**Polar metabolites of wild-type Bacillus subtilis grown in LB, positive mode**

Wild-type Bacillus subtilis (CU1065, derived from strain 168) was grown in rich LB medium to mid-exponential phase. The cells were quenched in cold acetonitrile, methanol and water, then broken with beads, and the extract was analysed by hydrophilic-interaction LC-MS. These untreated cells serve as the baseline for a study of manganese toxicity.

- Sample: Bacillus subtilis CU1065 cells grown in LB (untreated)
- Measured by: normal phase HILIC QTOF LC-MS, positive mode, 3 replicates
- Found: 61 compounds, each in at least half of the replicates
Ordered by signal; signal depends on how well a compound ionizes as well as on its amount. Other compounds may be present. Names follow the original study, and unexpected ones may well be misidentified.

1. Leucine
2. Phenylalanine
3. Lysine
4. Hypoxanthine
5. Methionine
6. Proline
7. Valine
8. Histidine
9. Arginine
10. Urea
11. Ornithine
12. Tyrosine
13. Guanine
14. Aspartic acid
15. Tryptophan
16. GABA
17. Nicotinic acid
18. Homoserine
19. Threonine
20. Imidazole acetaldehyde
21. O-Acetylhomoserine
22. Pyrrole-2-carboxylic acid
23. Adenine
24. 2,6-Diaminopimelic acid
25. Citrulline
26. N-Formylkynurenine
27. N-Succinyl-2,6-diaminopimelic acid
28. NAD+
29. N-Acetylglucosamine phosphate
30. Galactosylglycerol
31. N6-Acetyllysine
32. Erythrose 4-phosphate
33. Propanoyl phosphate
34. Acetylornithine
35. N-Acetylglucosamine
36. Serine
37. Methionine sulfoxide
38. N-Formylmethionine
39. Guanosine
40. Glyoxylic acid
41. Saccharopine
42. Fucose 1-phosphate
43. 4'-Phosphopantothenic acid
44. Methylhistidine
45. cAMP
46. Mannosylglycerate
47. D-glycero-D-manno-heptose 7-phosphate
48. Glucosamine 6-phosphate
49. S-Adenosylmethionine
50. Anthranilic acid
51. ATP
52. dGTP
53. 5'-Methylthioadenosine
54. Ribose 5-phosphate
55. Fumaric acid
56. Methylglyoxal
57. Glutathione disulfide
58. Dimethylmalic acid
59. N-Acetylglutamate 5-semialdehyde
60. Glyceraldehyde 3-phosphate or Dihydroxyacetone phosphate
61. Glutathione

Free amino acids dominate the signal, with leucine and phenylalanine far ahead. Signal strength depends heavily on how well each compound ionises, so these intensities cannot be compared directly between compounds. Intermediates of the diaminopimelate pathway, which supplies lysine and peptidoglycan, are detected, along with urea, which arginase produces from arginine.